Title: calB – Aldehyde dehydrogenase, Pseudomonas putida

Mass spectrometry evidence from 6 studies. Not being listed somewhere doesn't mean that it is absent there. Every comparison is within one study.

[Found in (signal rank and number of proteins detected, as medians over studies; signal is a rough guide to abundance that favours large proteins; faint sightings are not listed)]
  cultured cells; #1100 of 2000 (5 studies, 550 to 1600)

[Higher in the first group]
  acetate vs glucose as sole carbon source, in rhamnolipid-producing Pseudomonas putida JAG1 (KT2440 derivative) cells grown in M9 mineral medium: 1.6-fold (n=5)

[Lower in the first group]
  p-coumarate added to D-alanine and L-malate vs D-alanine and L-malate alone, in engineered Pseudomonas putida KT2440 strain grown in M9 minimal medium: 1.9-fold (n=3)
  CRISPRi PP_0751+PP_0814+PP_4189 vs control strain, in Pseudomonas putida KT2440 CRISPRi strains engineered for isoprenol production: 1.6-fold (n=3)
  CRISPRi PP_0812+PP_0813+PP_0814 vs control strain, in Pseudomonas putida KT2440 CRISPRi strains engineered for isoprenol production: 1.7-fold (n=3)
  CRISPRi PP_0812+PP_0813+PP_1317 vs control strain, in Pseudomonas putida KT2440 CRISPRi strains engineered for isoprenol production: 1.7-fold (n=3)
  CRISPRi PP_0812+PP_0813+PP_4189 vs control strain, in Pseudomonas putida KT2440 CRISPRi strains engineered for isoprenol production: 1.5-fold (n=3); this study has 4 more such comparisons